Sus scrofa Sialic acid acetylesterase (SIAE) [A0A8D0M1C1]

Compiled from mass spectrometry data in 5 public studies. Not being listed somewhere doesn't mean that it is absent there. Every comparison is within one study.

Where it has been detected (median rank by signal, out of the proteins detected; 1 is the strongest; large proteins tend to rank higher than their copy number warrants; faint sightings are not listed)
  kidney | no. 1500 of 3300 (1 study)
  pancreas | no. 2400 of 6900 (1 study)
  pituitary gland | no. 2900 of 6400 (1 study)
  liver | no. 2800 of 5600 (1 study)
  pancreatic ductal organoids | no. 4900 of 8300 (1 study)